**Bacteroides thetaiotaomicron rplO (Large ribosomal subunit protein uL15)**

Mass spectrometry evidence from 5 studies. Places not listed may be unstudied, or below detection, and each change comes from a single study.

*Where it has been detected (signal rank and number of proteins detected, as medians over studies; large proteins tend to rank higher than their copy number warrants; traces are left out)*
  cultured cells; no. 33 of 1900 (4 studies, 5 to 260)
  cultured cells (Bacteroides thetaiotaomicron with Agathobacter rectalis); no. 45 of 2000 (1 study)

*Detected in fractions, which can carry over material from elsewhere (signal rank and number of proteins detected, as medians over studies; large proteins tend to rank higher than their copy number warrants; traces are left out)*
  cultured cells, membranes; no. 120 of 3200 (1 study)

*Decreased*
  Bacteroides thetaiotaomicron VPI-5482 cultures in minimal medium | egg-white protein vs glucose as sole carbon source | 3.3× (n=3)
  Bacteroides thetaiotaomicron VPI-5482 cultures in minimal medium | mucin vs glucose as sole carbon source | 2.7× (n=3)
  Bacteroides thetaiotaomicron VPI-5482 cultures in minimal medium | soy protein vs glucose as sole carbon source | 3.1× (n=3)
  Bacteroides thetaiotaomicron VPI-5482 cultures in minimal medium | egg-white protein vs yeast protein as sole carbon source | 2.2× (n=4)
  whole cells of Bacteroides thetaiotaomicron VPI-5482 | rokA deletion in ppGpp0 background vs ppGpp0 alone | 2.2× (n=6)